Dolichyl-diphosphooligosaccharide--protein glycosyltransferase subunit 1 (RPN1) in Chlorocebus sabaeus [A0A0D9R8E0]

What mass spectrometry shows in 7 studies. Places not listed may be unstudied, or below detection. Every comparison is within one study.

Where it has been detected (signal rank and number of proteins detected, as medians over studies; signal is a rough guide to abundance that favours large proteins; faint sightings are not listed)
- Vero E6 cells (Chlorocebus sabaeus with Severe acute respiratory syndrome coronavirus 2): #160 of 2900 (6 studies, 140 to 650)
- COS-7 cells: #390 of 7900 (1 study)
- Vero E6 cells: #530 of 5100 (2 studies, 130 to 920)